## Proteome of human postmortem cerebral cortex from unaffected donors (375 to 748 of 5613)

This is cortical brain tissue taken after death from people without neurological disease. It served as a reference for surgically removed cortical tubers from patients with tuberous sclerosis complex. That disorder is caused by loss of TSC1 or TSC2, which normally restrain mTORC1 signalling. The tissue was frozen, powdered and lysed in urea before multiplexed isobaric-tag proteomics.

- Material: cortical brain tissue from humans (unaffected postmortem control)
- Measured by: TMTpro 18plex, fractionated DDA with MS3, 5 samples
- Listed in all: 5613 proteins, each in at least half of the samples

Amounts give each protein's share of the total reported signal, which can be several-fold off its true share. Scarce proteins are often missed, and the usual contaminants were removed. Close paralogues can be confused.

- WD repeat-containing protein 1 (WDR1) [O75083]	470 ppm
- Serine/threonine-protein kinase PAK 1 (PAK1) [Q13153]	470 ppm
- Mitochondrial import receptor subunit TOM70 (TOMM70) [O94826]	470 ppm
- Talin-1 (TLN1) [Q9Y490]	470 ppm
- NADH dehydrogenase [ubiquinone] iron-sulfur protein 3, mitochondrial (NDUFS3) [O75489]	470 ppm
- Programmed cell death 6-interacting protein (PDCD6IP) [Q8WUM4]	470 ppm
- ADP/ATP translocase 1 (SLC25A4) [P12235]	460 ppm
- Glutamate receptor 2 (GRIA2) [P42262]	460 ppm
- T-complex protein 1 subunit alpha (TCP1) [P17987]	460 ppm
- Mitochondrial glutamate carrier 1 (SLC25A22) [Q9H936]	460 ppm
- Opioid-binding protein/cell adhesion molecule (OPCML) [Q14982]	450 ppm
- ATP synthase peripheral stalk subunit F6, mitochondrial (ATP5PF) [P18859]	450 ppm
- Prelamin-A/C (LMNA) [P02545]	450 ppm
- Cell adhesion molecule 2 (CADM2) [Q8N3J6]	450 ppm
- Protein kinase C beta type (PRKCB) [P05771]	450 ppm
- CB1 cannabinoid receptor-interacting protein 1 (CNRIP1) [Q96F85]	450 ppm
- Dynamin-3 (DNM3) [Q9UQ16]	450 ppm
- Phenylalanine--tRNA ligase beta subunit (FARSB) [Q9NSD9]	450 ppm
- Acetyl-CoA acetyltransferase, mitochondrial (ACAT1) [P24752]	450 ppm
- 2-oxoglutarate dehydrogenase complex component E1 (OGDH) [Q02218]	440 ppm
- Arginase-1 (ARG1) [P05089]	440 ppm
- Hippocalcin-like protein 1 (HPCAL1) [P37235]	440 ppm
- Dystonin (DST) [Q03001]	440 ppm
- Plasma membrane calcium-transporting ATPase 3 (ATP2B3) [Q16720]	440 ppm
- Limbic system-associated membrane protein (LSAMP) [Q13449]	440 ppm
- Dynactin subunit 1 (DCTN1) [Q14203]	440 ppm
- Protein disulfide-isomerase (P4HB) [P07237]	440 ppm
- Ubiquitin carboxyl-terminal hydrolase 5 (USP5) [P45974]	440 ppm
- Actin-related protein 2/3 complex subunit 2 (ARPC2) [O15144]	440 ppm
- Transcriptional activator protein Pur-alpha (PURA) [Q00577]	440 ppm
- Mitochondrial inner membrane m-AAA protease component AFG3L2 (AFG3L2) [Q9Y4W6]	440 ppm
- Glutamine amidotransferase-like class 1 domain-containing protein 3, mitochondrial (GATD3) [P0DPI2]	430 ppm
- Kinesin-like protein KIF21A (KIF21A) [Q7Z4S6]	430 ppm
- Myocardin-related transcription factor B (MRTFB) [Q9ULH7]	430 ppm
- EH domain-containing protein 3 (EHD3) [Q9NZN3]	430 ppm
- Cytochrome c oxidase subunit NDUFA4 (NDUFA4) [O00483]	430 ppm
- Complexin-2 (CPLX2) [Q6PUV4]	430 ppm
- Actin-related protein 2 (ACTR2) [P61160]	430 ppm
- Septin-9 (SEPTIN9) [Q9UHD8]	430 ppm
- Hypoxanthine-guanine phosphoribosyltransferase (HPRT1) [P00492]	430 ppm
- SRC kinase signaling inhibitor 1 (SRCIN1) [Q9C0H9]	430 ppm
- Heterogeneous nuclear ribonucleoprotein A3 (HNRNPA3) [P51991]	420 ppm
- Dynactin subunit 2 (DCTN2) [Q13561]	420 ppm
- Early endosome antigen 1 (EEA1) [Q15075]	420 ppm
- Amine oxidase [flavin-containing] B (MAOB) [P27338]	420 ppm
- 4-aminobutyrate aminotransferase, mitochondrial (ABAT) [P80404]	420 ppm
- ERC protein 2 (ERC2) [O15083]	420 ppm
- Alpha-aminoadipic semialdehyde dehydrogenase (ALDH7A1) [P49419]	420 ppm
- Superoxide dismutase [Mn], mitochondrial (SOD2) [P04179]	410 ppm
- Ras-related protein Rap-1A (RAP1A) [P62834]	410 ppm
- Delta-1-pyrroline-5-carboxylate dehydrogenase, mitochondrial (ALDH4A1) [P30038]	410 ppm
- Auxilin (DNAJC6) [O75061]	410 ppm
- 6-phosphogluconate dehydrogenase, decarboxylating (PGD) [P52209]	410 ppm
- V-type proton ATPase subunit H (ATP6V1H) [Q9UI12]	410 ppm
- Septin-2 (SEPTIN2) [Q15019]	410 ppm
- T-complex protein 1 subunit eta (CCT7) [Q99832]	410 ppm
- Transaldolase (TALDO1) [P37837]	410 ppm
- Neuroplastin (NPTN) [Q9Y639]	410 ppm
- Microtubule-associated protein RP/EB family member 3 (MAPRE3) [Q9UPY8]	410 ppm
- NAD-dependent protein deacetylase sirtuin-2 (SIRT2) [Q8IXJ6]	410 ppm
- NADH dehydrogenase [ubiquinone] 1 alpha subcomplex subunit 10, mitochondrial (NDUFA10) [O95299]	410 ppm
- Guanine nucleotide-binding protein G(I)/G(S)/G(O) subunit gamma-3 (GNG3) [P63215]	410 ppm
- Clathrin light chain B (CLTB) [P09497]	410 ppm
- Ras-related protein Ral-A (RALA) [P11233]	410 ppm
- Tropomyosin alpha-3 chain (TPM3) [P06753]	400 ppm
- Ubiquitin-like protein NEDD8 (NEDD8) [Q15843]	400 ppm
- High mobility group protein B1 (HMGB1/HMGB1P1) [P09429]	400 ppm
- Macrophage migration inhibitory factor (MIF) [P14174]	400 ppm
- Poly(rC)-binding protein 1 (PCBP1) [Q15365]	400 ppm
- BAR/IMD domain-containing adapter protein 2 (BAIAP2) [Q9UQB8]	400 ppm
- Trifunctional enzyme subunit beta, mitochondrial (HADHB) [P55084]	400 ppm
- AP-3 complex subunit beta-2 (AP3B2) [Q13367]	400 ppm
- Immunoglobulin superfamily member 8 (IGSF8) [Q969P0]	400 ppm
- Thioredoxin-dependent peroxide reductase, mitochondrial (PRDX3) [P30048]	400 ppm
- Ribosomal protein S6 kinase delta-1 (RPS6KC1) [Q96S38]	400 ppm
- Sodium/potassium-transporting ATPase subunit beta-2 (ATP1B2) [P14415]	390 ppm
- Ankyrin-3 (ANK3) [Q12955]	390 ppm
- Tyrosine--tRNA ligase, cytoplasmic (YARS1) [P54577]	390 ppm
- Platelet-activating factor acetylhydrolase IB subunit beta (PAFAH1B1) [P43034]	390 ppm
- Solute carrier family 12 member 5 (SLC12A5) [Q9H2X9]	390 ppm
- Phytanoyl-CoA hydroxylase-interacting protein-like (PHYHIPL) [Q96FC7]	390 ppm
- Myelin-oligodendrocyte glycoprotein (MOG) [Q16653]	390 ppm
- Bifunctional glutamate/proline--tRNA ligase (EPRS1) [P07814]	390 ppm
- F-actin-capping protein subunit beta (CAPZB) [P47756]	390 ppm
- Phosphatidylinositol 5-phosphate 4-kinase type-2 beta (PIP4K2B) [P78356]	380 ppm
- Gamma-soluble NSF attachment protein (NAPG) [Q99747]	380 ppm
- Ezrin (EZR) [P15311]	380 ppm
- Astrocytic phosphoprotein PEA-15 (PEA15) [Q15121]	380 ppm
- Neuronal membrane glycoprotein M6-b (GPM6B) [Q13491]	380 ppm
- Collagen alpha-2(I) chain (COL1A2) [P08123]	380 ppm
- Adenosylhomocysteinase (AHCY) [P23526]	380 ppm
- DNA topoisomerase 2-beta (TOP2B) [Q02880]	380 ppm
- Nucleophosmin (NPM1) [P06748]	380 ppm
- Obg-like ATPase 1 (OLA1) [Q9NTK5]	380 ppm
- Mitochondrial proton/calcium exchanger protein (LETM1) [O95202]	370 ppm
- Cytochrome c1, heme protein, mitochondrial (CYC1) [P08574]	370 ppm
- Centromere protein F (CENPF) [P49454]	370 ppm
- Glucose 1,6-bisphosphate synthase (PGM2L1) [Q6PCE3]	370 ppm
- Atlastin-1 (ATL1) [Q8WXF7]	370 ppm
- Glycine--tRNA ligase (GARS1) [P41250]	370 ppm
- Unconventional myosin-XVIIIa (MYO18A) [Q92614]	370 ppm
- Glutathione S-transferase Mu 3 (GSTM3) [P21266]	370 ppm
- NADH dehydrogenase [ubiquinone] flavoprotein 2, mitochondrial (NDUFV2) [P19404]	370 ppm
- Cytochrome b-c1 complex subunit 6, mitochondrial (UQCRH/UQCRHL) [P07919]	370 ppm
- Collagen alpha-3(VI) chain (COL6A3) [P12111]	370 ppm
- Catenin beta-1 (CTNNB1) [P35222]	370 ppm
- 4-trimethylaminobutyraldehyde dehydrogenase (ALDH9A1) [P49189]	360 ppm
- Intercellular adhesion molecule 5 (ICAM5) [Q9UMF0]	360 ppm
- Succinate dehydrogenase [ubiquinone] iron-sulfur subunit, mitochondrial (SDHB) [P21912]	360 ppm
- Protein kinase C gamma type (PRKCG) [P05129]	360 ppm
- Endophilin-A3 (SH3GL3) [Q99963]	360 ppm
- Ras-related protein Rab-2A (RAB2A) [P61019]	360 ppm
- Prolyl endopeptidase (PREP) [P48147]	360 ppm
- Fibrinogen alpha chain (FGA) [P02671]	360 ppm
- Glutathione S-transferase Mu 1 (GSTM1) [P09488]	360 ppm
- Large ribosomal subunit protein uL4 (RPL4) [P36578]	360 ppm
- Cell adhesion molecule 3 (CADM3) [Q8N126]	360 ppm
- NADH dehydrogenase [ubiquinone] 1 alpha subcomplex subunit 7 (NDUFA7) [O95182]	360 ppm
- Amino acid transporter heavy chain SLC3A2 (SLC3A2) [P08195]	360 ppm
- Mitochondrial 2-oxoglutarate/malate carrier protein (SLC25A11) [Q02978]	350 ppm
- Actin-related protein 3 (ACTR3) [P61158]	350 ppm
- Histone H1.4 (H1-4) [P10412]	350 ppm
- Alpha-1-antitrypsin (SERPINA1) [P01009]	350 ppm
- CaM kinase-like vesicle-associated protein (CAMKV) [Q8NCB2]	350 ppm
- NADH dehydrogenase [ubiquinone] 1 alpha subcomplex subunit 9, mitochondrial (NDUFA9) [Q16795]	350 ppm
- NADH dehydrogenase [ubiquinone] 1 alpha subcomplex subunit 5 (NDUFA5) [Q16718]	350 ppm
- NADP-dependent malic enzyme, mitochondrial (ME3) [Q16798]	350 ppm
- Phosphatidylinositol transfer protein alpha isoform (PITPNA) [Q00169]	350 ppm
- Synaptopodin (SYNPO) [Q8N3V7]	340 ppm
- Eukaryotic initiation factor 4A-II (EIF4A2) [Q14240]	340 ppm
- Heat shock 70 kDa protein 4L (HSPA4L) [O95757]	340 ppm
- SH3-containing GRB2-like protein 3-interacting protein 1 (SGIP1) [Q9BQI5]	340 ppm
- Translationally-controlled tumor protein (TPT1) [P13693]	340 ppm
- Hypoxia up-regulated protein 1 (HYOU1) [Q9Y4L1]	340 ppm
- Alcohol dehydrogenase class-3 (ADH5) [P11766]	330 ppm
- Flotillin-2 (FLOT2) [Q14254]	330 ppm
- Tyrosine-protein phosphatase non-receptor type 11 (PTPN11) [Q06124]	330 ppm
- Thyroxine-binding globulin (SERPINA7) [P05543]	330 ppm
- Cytochrome c oxidase subunit 2 (MT-CO2) [P00403]	330 ppm
- Proline-rich transmembrane protein 2 (PRRT2) [Q7Z6L0]	330 ppm
- Haptoglobin (HP) [P00738]	330 ppm
- Rho guanine nucleotide exchange factor 2 (ARHGEF2) [Q92974]	330 ppm
- CLIP-associating protein 2 (CLASP2) [O75122]	330 ppm
- Thy-1 membrane glycoprotein (THY1) [P04216]	330 ppm
- Transgelin (TAGLN) [Q01995]	330 ppm
- Vacuolar protein sorting-associated protein 35 (VPS35) [Q96QK1]	330 ppm
- Carbonic anhydrase 1 (CA1) [P00915]	330 ppm
- Lactoylglutathione lyase (GLO1) [Q04760]	330 ppm
- Ryanodine receptor 2 (RYR2) [Q92736]	330 ppm
- Vesicular glutamate transporter 1 (SLC17A7) [Q9P2U7]	320 ppm
- cAMP-dependent protein kinase catalytic subunit beta (PRKACB) [P22694]	320 ppm
- Endophilin-B2 (SH3GLB2) [Q9NR46]	320 ppm
- Active breakpoint cluster region-related protein (ABR) [Q12979]	320 ppm
- Calbindin (CALB1) [P05937]	320 ppm
- Adenylate kinase isoenzyme 1 (AK1) [P00568]	320 ppm
- C-1-tetrahydrofolate synthase, cytoplasmic (MTHFD1) [P11586]	320 ppm
- Glutathione S-transferase omega-1 (GSTO1) [P78417]	320 ppm
- Neuronal growth regulator 1 (NEGR1) [Q7Z3B1]	320 ppm
- ATP-citrate synthase (ACLY) [P53396]	320 ppm
- Rap1 GTPase-GDP dissociation stimulator 1 (RAP1GDS1) [P52306]	320 ppm
- Hydroxyacylglutathione hydrolase, mitochondrial (HAGH) [Q16775]	320 ppm
- Importin subunit beta-1 (KPNB1) [Q14974]	320 ppm
- Drebrin (DBN1) [Q16643]	310 ppm
- Inactive dipeptidyl peptidase 10 (DPP10) [Q8N608]	310 ppm
- UTP--glucose-1-phosphate uridylyltransferase (UGP2) [Q16851]	310 ppm
- Copine-6 (CPNE6) [O95741]	310 ppm
- Phosphoserine aminotransferase (PSAT1) [Q9Y617]	310 ppm
- Heterogeneous nuclear ribonucleoprotein A0 (HNRNPA0) [Q13151]	310 ppm
- Kinesin light chain 1 (KLC1) [Q07866]	310 ppm
- Glycogen phosphorylase, muscle form (PYGM) [P11217]	310 ppm
- Protein phosphatase 1 regulatory subunit 14A (PPP1R14A) [Q96A00]	310 ppm
- CYFIP-related Rac1 interactor B (CYRIB) [Q9NUQ9]	310 ppm
- Hydroxyacyl-coenzyme A dehydrogenase, mitochondrial (HADH) [Q16836]	310 ppm
- Dynein light chain 1, cytoplasmic (DYNLL1) [P63167]	310 ppm
- Disks large homolog 2 (DLG2) [Q15700]	310 ppm
- Plexin-A4 (PLXNA4) [Q9HCM2]	310 ppm
- Dihydrolipoyllysine-residue acetyltransferase component of pyruvate dehydrogenase complex, mitochondrial (DLAT) [P10515]	300 ppm
- WD repeat-containing protein 7 (WDR7) [Q9Y4E6]	300 ppm
- Actin-related protein 2/3 complex subunit 1A (ARPC1A) [Q92747]	300 ppm
- Peptidyl-prolyl cis-trans isomerase FKBP4 (FKBP4) [Q02790]	300 ppm
- Protein kinase C epsilon type (PRKCE) [Q02156]	300 ppm
- Sideroflexin-1 (SFXN1) [Q9H9B4]	300 ppm
- Ubiquitin-conjugating enzyme E2 variant 1 (UBE2V1) [Q13404]	300 ppm
- Ras-related protein Rab-14 (RAB14) [P61106]	300 ppm
- Homer protein homolog 1 (HOMER1) [Q86YM7]	300 ppm
- Prolow-density lipoprotein receptor-related protein 1 (LRP1) [Q07954]	300 ppm
- Liprin-alpha-3 (PPFIA3) [O75145]	300 ppm
- Fibrinogen gamma chain (FGG) [P02679]	300 ppm
- Ras-related protein Rab-6A (RAB6A) [P20340]	300 ppm
- Calcium/calmodulin-dependent protein kinase type II subunit delta (CAMK2D) [Q13557]	290 ppm
- ATP-dependent RNA helicase DDX1 (DDX1) [Q92499]	290 ppm
- Small ribosomal subunit protein eS4, X isoform (RPS4X) [P62701]	290 ppm
- Cytochrome c oxidase subunit 6B1 (COX6B1) [P14854]	290 ppm
- Serine/threonine-protein phosphatase 5 (PPP5C) [P53041]	290 ppm
- NADH dehydrogenase [ubiquinone] 1 alpha subcomplex subunit 8 (NDUFA8) [P51970]	290 ppm
- CAP-Gly domain-containing linker protein 2 (CLIP2) [Q9UDT6]	290 ppm
- Cell cycle exit and neuronal differentiation protein 1 (CEND1) [Q8N111]	290 ppm
- AP-3 complex subunit delta-1 (AP3D1) [O14617]	290 ppm
- Isocitrate dehydrogenase [NAD] subunit beta, mitochondrial (IDH3B) [O43837]	290 ppm
- Serine/threonine-protein phosphatase PP1-beta catalytic subunit (PPP1CB) [P62140]	290 ppm
- Titin (TTN) [Q8WZ42]	290 ppm
- Fatty acid-binding protein 5 (FABP5) [Q01469]	280 ppm
- Protein S100-A1 (S100A1) [P23297]	280 ppm
- Fibrinogen beta chain (FGB) [P02675]	280 ppm
- Large ribosomal subunit protein uL18 (RPL5) [P46777]	280 ppm
- Hepatocyte growth factor-regulated tyrosine kinase substrate (HGS) [O14964]	280 ppm
- Ubiquitin-conjugating enzyme E2 N (UBE2N/UBE2NL) [P61088]	280 ppm
- Elongation factor 1-beta (EEF1B2) [P24534]	280 ppm
- Serine/threonine-protein phosphatase 2A activator (PTPA) [Q15257]	280 ppm
- Heterogeneous nuclear ribonucleoprotein Q (SYNCRIP) [O60506]	280 ppm
- Dynein light chain 2, cytoplasmic (DYNLL2) [Q96FJ2]	280 ppm
- Alpha-centractin (ACTR1A) [P61163]	280 ppm
- Rho-related GTP-binding protein RhoB (RHOB) [P62745]	280 ppm
- Adenosine 5'-monophosphoramidase HINT1 (HINT1) [P49773]	280 ppm
- Heterogeneous nuclear ribonucleoprotein L (HNRNPL) [P14866]	280 ppm
- Kinectin (KTN1) [Q86UP2]	280 ppm
- Annexin A2 (ANXA2/ANXA2P2) [P07355]	280 ppm
- Electrogenic sodium bicarbonate cotransporter 1 (SLC4A4) [Q9Y6R1]	280 ppm
- DNA damage-binding protein 1 (DDB1) [Q16531]	280 ppm
- Ubiquitin carboxyl-terminal hydrolase 14 (USP14) [P54578]	280 ppm
- X-ray repair cross-complementing protein 6 (XRCC6) [P12956]	270 ppm
- Neutral alpha-glucosidase AB (GANAB) [Q14697]	270 ppm
- Flotillin-1 (FLOT1) [O75955]	270 ppm
- Guanine nucleotide-binding protein G(I)/G(S)/G(T) subunit beta-2 (GNB2) [P62879]	270 ppm
- Lamin-B2 (LMNB2) [Q03252]	270 ppm
- EF-hand domain-containing protein D2 (EFHD2) [Q96C19]	270 ppm
- Contactin-associated protein 1 (CNTNAP1) [P78357]	270 ppm
- Ras-related protein Rab-11B (RAB11B/RAB11A) [Q15907]	270 ppm
- Ganglioside-induced differentiation-associated protein 1 (GDAP1) [Q8TB36]	270 ppm
- Hsp90 co-chaperone Cdc37 (CDC37) [Q16543]	270 ppm
- Serine/threonine-protein phosphatase 2A 55 kDa regulatory subunit B alpha isoform (PPP2R2A) [P63151]	270 ppm
- Isocitrate dehydrogenase [NAD] subunit gamma, mitochondrial (IDH3G) [P51553]	270 ppm
- PHD finger protein 24 (PHF24) [Q9UPV7]	270 ppm
- Calcium/calmodulin-dependent protein kinase type IV (CAMK4) [Q16566]	270 ppm
- cGMP-dependent 3',5'-cyclic phosphodiesterase (PDE2A) [O00408]	270 ppm
- Cytoplasmic dynein 1 light intermediate chain 2 (DYNC1LI2) [O43237]	260 ppm
- ATP synthase F(0) complex subunit e, mitochondrial (ATP5ME) [P56385]	260 ppm
- Ubiquitin carboxyl-terminal hydrolase 9X (USP9X) [Q93008]	260 ppm
- Catenin delta-2 (CTNND2) [Q9UQB3]	260 ppm
- Heat shock protein 75 kDa, mitochondrial (TRAP1) [Q12931]	260 ppm
- GTP-binding nuclear protein Ran (RAN) [P62826]	260 ppm
- Vesicle-associated membrane protein-associated protein B/C (VAPB) [O95292]	260 ppm
- Tripartite motif-containing protein 2 (TRIM2) [Q9C040]	260 ppm
- NADH dehydrogenase [ubiquinone] iron-sulfur protein 5 (NDUFS5) [O43920]	260 ppm
- Calcyclin-binding protein (CACYBP) [Q9HB71]	260 ppm
- D-3-phosphoglycerate dehydrogenase (PHGDH) [O43175]	260 ppm
- NADH dehydrogenase [ubiquinone] 1 alpha subcomplex subunit 2 (NDUFA2) [O43678]	260 ppm
- Caldesmon (CALD1) [Q05682]	260 ppm
- Tubulin polymerization-promoting protein family member 3 (TPPP3) [Q9BW30]	260 ppm
- Dematin (DMTN) [Q08495]	260 ppm
- Rho GTPase-activating protein 1 (ARHGAP1) [Q07960]	260 ppm
- Ubiquitin thioesterase OTUB1 (OTUB1) [Q96FW1]	260 ppm
- Matrin-3 (MATR3) [P43243]	260 ppm
- NADH dehydrogenase [ubiquinone] 1 beta subcomplex subunit 10 (NDUFB10) [O96000]	260 ppm
- Na(+)/H(+) exchange regulatory cofactor NHE-RF1 (NHERF1) [O14745]	260 ppm
- B-cell receptor-associated protein 31 (BCAP31) [P51572]	260 ppm
- Neural cell adhesion molecule L1-like protein (CHL1) [O00533]	260 ppm
- Ferritin light chain (FTL) [P02792]	250 ppm
- Protein NipSnap homolog 2 (NIPSNAP2) [O75323]	250 ppm
- Small ribosomal subunit protein eS1 (RPS3A) [P61247]	250 ppm
- Septin-4 (SEPTIN4) [O43236]	250 ppm
- Aldo-keto reductase family 1 member A1 (AKR1A1) [P14550]	250 ppm
- Collagen alpha-2(IV) chain (COL4A2) [P08572]	250 ppm
- 26S proteasome non-ATPase regulatory subunit 2 (PSMD2) [Q13200]	250 ppm
- Plexin-A1 (PLXNA1) [Q9UIW2]	250 ppm
- Inositol 1,4,5-trisphosphate-gated calcium channel ITPR1 (ITPR1) [Q14643]	250 ppm
- Ras-related protein Rab-7a (RAB7A) [P51149]	250 ppm
- Cytosolic 10-formyltetrahydrofolate dehydrogenase (ALDH1L1) [O75891]	250 ppm
- Kinesin-like protein KIF2A (KIF2A) [O00139]	250 ppm
- AP2-associated protein kinase 1 (AAK1) [Q2M2I8]	250 ppm
- Uncharacterized protein KIAA0513 (KIAA0513) [O60268]	250 ppm
- Intersectin-1 (ITSN1) [Q15811]	250 ppm
- Actin-related protein 3B (ACTR3B) [Q9P1U1]	250 ppm
- Apolipoprotein B-100 (APOB) [P04114]	250 ppm
- Serine--tRNA ligase, cytoplasmic (SARS1) [P49591]	250 ppm
- Basement membrane-specific heparan sulfate proteoglycan core protein (HSPG2) [P98160]	250 ppm
- Importin-5 (IPO5) [O00410]	250 ppm
- Spectrin beta chain, erythrocytic (SPTB) [P11277]	250 ppm
- Methanethiol oxidase (SELENBP1) [Q13228]	250 ppm
- Isoleucine--tRNA ligase, mitochondrial (IARS2) [Q9NSE4]	240 ppm
- Cytoplasmic dynein 1 intermediate chain 1 (DYNC1I1) [O14576]	240 ppm
- Heterogeneous nuclear ribonucleoprotein M (HNRNPM) [P52272]	240 ppm
- Src substrate cortactin (CTTN) [Q14247]	240 ppm
- Glutathione reductase, mitochondrial (GSR) [P00390]	240 ppm
- Pyruvate carboxylase, mitochondrial (PC) [P11498]	240 ppm
- Aldehyde dehydrogenase 1A1 (ALDH1A1) [P00352]	240 ppm
- Inorganic pyrophosphatase (PPA1) [Q15181]	240 ppm
- Nucleoside diphosphate kinase A (NME1) [P15531]	240 ppm
- Lymphocyte antigen 6H (LY6H) [O94772]	240 ppm
- Hyaluronan and proteoglycan link protein 1 (HAPLN1) [P10915]	240 ppm
- Large ribosomal subunit protein uL3 (RPL3) [P39023]	240 ppm
- Small ribosomal subunit protein RACK1 (RACK1) [P63244]	240 ppm
- Cysteine-rich protein 2 (CRIP2) [P52943]	240 ppm
- Acyl carrier protein, mitochondrial (NDUFAB1) [O14561]	240 ppm
- Large ribosomal subunit protein eL6 (RPL6) [Q02878]	240 ppm
- Fatty acid-binding protein, brain (FABP7) [O15540]	240 ppm
- UDP-N-acetylglucosamine--peptide N-acetylglucosaminyltransferase 110 kDa subunit (OGT) [O15294]	240 ppm
- DNA-dependent protein kinase catalytic subunit (PRKDC) [P78527]	240 ppm
- Immunoglobulin kappa constant (IGKC) [P01834]	240 ppm
- MICOS complex subunit MIC19 (CHCHD3) [Q9NX63]	240 ppm
- X-ray repair cross-complementing protein 5 (XRCC5) [P13010]	240 ppm
- Phospholipid-transporting ATPase IA (ATP8A1) [Q9Y2Q0]	240 ppm
- Splicing factor, proline- and glutamine-rich (SFPQ) [P23246]	240 ppm
- NADH dehydrogenase [ubiquinone] iron-sulfur protein 2, mitochondrial (NDUFS2) [O75306]	240 ppm
- Electron transfer flavoprotein subunit alpha, mitochondrial (ETFA) [P13804]	240 ppm
- Actin-related protein 2/3 complex subunit 5-like protein (ARPC5L) [Q9BPX5]	230 ppm
- ATP synthase F(1) complex subunit epsilon, mitochondrial (ATP5F1E/ATP5F1EP2) [P56381]	230 ppm
- Caskin-1 (CASKIN1) [Q8WXD9]	230 ppm
- Phytanoyl-CoA hydroxylase-interacting protein (PHYHIP) [Q92561]	230 ppm
- Phosphatidylinositol 4-kinase alpha (PI4KA) [P42356]	230 ppm
- Heterogeneous nuclear ribonucleoprotein H (HNRNPH1) [P31943]	230 ppm
- Membrane-associated progesterone receptor component 1 (PGRMC1) [O00264]	230 ppm
- ARF GTPase-activating protein GIT1 (GIT1) [Q9Y2X7]	230 ppm
- Protein-arginine deiminase type-2 (PADI2) [Q9Y2J8]	230 ppm
- Aspartate--tRNA ligase, cytoplasmic (DARS1) [P14868]	230 ppm
- Myotrophin (MTPN) [P58546]	230 ppm
- Cold shock domain-containing protein E1 (CSDE1) [O75534]	230 ppm
- Sorcin (SRI) [P30626]	230 ppm
- Guanine nucleotide-binding protein G(q) subunit alpha (GNAQ) [P50148]	230 ppm
- Acylphosphatase-2 (ACYP2) [P14621]	230 ppm
- Leukotriene A-4 hydrolase (LTA4H) [P09960]	230 ppm
- Peroxisomal multifunctional enzyme type 2 (HSD17B4) [P51659]	230 ppm
- Cadherin-13 (CDH13) [P55290]	230 ppm
- 26S proteasome regulatory subunit 6A (PSMC3) [P17980]	230 ppm
- DnaJ homolog subfamily A member 1 (DNAJA1) [P31689]	230 ppm
- Alpha-soluble NSF attachment protein (NAPA) [P54920]	230 ppm
- Glycerol-3-phosphate dehydrogenase 1-like protein (GPD1L) [Q8N335]	230 ppm
- ATPase inhibitor, mitochondrial (ATP5IF1) [Q9UII2]	230 ppm
- cAMP-regulated phosphoprotein 19 (ARPP19) [P56211]	230 ppm
- AP-1 complex subunit beta-1 (AP1B1) [Q10567]	230 ppm
- V-type proton ATPase subunit G 2 (ATP6V1G2) [O95670]	230 ppm
- Sodium channel protein type 2 subunit alpha (SCN2A) [Q99250]	220 ppm
- Noelin (OLFM1) [Q99784]	220 ppm
- Coronin-2B (CORO2B) [Q9UQ03]	220 ppm
- Actin-binding protein WASF1 (WASF1) [Q92558]	220 ppm
- Heterogeneous nuclear ribonucleoprotein D0 (HNRNPD) [Q14103]	220 ppm
- Glia maturation factor beta (GMFB) [P60983]	220 ppm
- NADH dehydrogenase [ubiquinone] 1 beta subcomplex subunit 5, mitochondrial (NDUFB5) [O43674]	220 ppm
- SH3 and multiple ankyrin repeat domains protein 3 (SHANK3) [Q9BYB0]	220 ppm
- Lon protease homolog, mitochondrial (LONP1) [P36776]	220 ppm
- IQ motif and SEC7 domain-containing protein 1 (IQSEC1) [Q6DN90]	220 ppm
- Sorbin and SH3 domain-containing protein 2 (SORBS2) [O94875]	220 ppm
- Polyadenylate-binding protein 1 (PABPC1/PABPC3) [P11940]	220 ppm
- Dual specificity mitogen-activated protein kinase kinase 4 (MAP2K4) [P45985]	220 ppm
- CD166 antigen (ALCAM) [Q13740]	220 ppm
- Eukaryotic translation initiation factor 5A-1 (EIF5A/EIF5AL1/EIF5A2) [P63241]	220 ppm
- Apolipoprotein E (APOE) [P02649]	220 ppm
- Serine/threonine-protein phosphatase 2A catalytic subunit alpha isoform (PPP2CA) [P67775]	220 ppm
- Rab GTPase-binding effector protein 1 (RABEP1) [Q15276]	220 ppm
- S-adenosylmethionine synthase isoform type-2 (MAT2A) [P31153]	220 ppm
- Proliferation-associated protein 2G4 (PA2G4) [Q9UQ80]	220 ppm
- Rho guanine nucleotide exchange factor 7 (ARHGEF7) [Q14155]	220 ppm
- Guanine nucleotide-binding protein subunit beta-5 (GNB5) [O14775]	220 ppm
- Laminin subunit beta-2 (LAMB2) [P55268]	220 ppm
- Tropomyosin alpha-4 chain (TPM4) [P67936]	220 ppm
- Glycogen debranching enzyme (AGL) [P35573]	220 ppm
- Basigin (BSG) [P35613]	220 ppm
- Glyoxalase domain-containing protein 4 (GLOD4) [Q9HC38]	220 ppm
- 26S proteasome non-ATPase regulatory subunit 1 (PSMD1) [Q99460]	220 ppm
- Drebrin-like protein (DBNL) [Q9UJU6]	210 ppm
- Glutamate decarboxylase 2 (GAD2) [Q05329]	210 ppm
- ATP-dependent RNA helicase A (DHX9) [Q08211]	210 ppm
- RNA-splicing ligase RtcB homolog (RTCB) [Q9Y3I0]	210 ppm
- MAP kinase-activating death domain protein (MADD) [Q8WXG6]	210 ppm
- Collagen alpha-1(VI) chain (COL6A1) [P12109]	210 ppm
- Sodium-driven chloride bicarbonate exchanger (SLC4A10) [Q6U841]	210 ppm
- Dolichyl-diphosphooligosaccharide--protein glycosyltransferase subunit 1 (RPN1) [P04843]	210 ppm
- Peptidyl-prolyl cis-trans isomerase NIMA-interacting 1 (PIN1) [Q13526]	210 ppm
- ATP-dependent 6-phosphofructokinase, liver type (PFKL) [P17858]	210 ppm
- Hydroxysteroid dehydrogenase-like protein 2 (HSDL2) [Q6YN16]	210 ppm
- Metabotropic glutamate receptor 3 (GRM3) [Q14832]	210 ppm
- Cullin-3 (CUL3) [Q13618]	210 ppm
- Ribonuclease inhibitor (RNH1) [P13489]	210 ppm
- Neurexin-3 (NRXN3) [Q9Y4C0]	210 ppm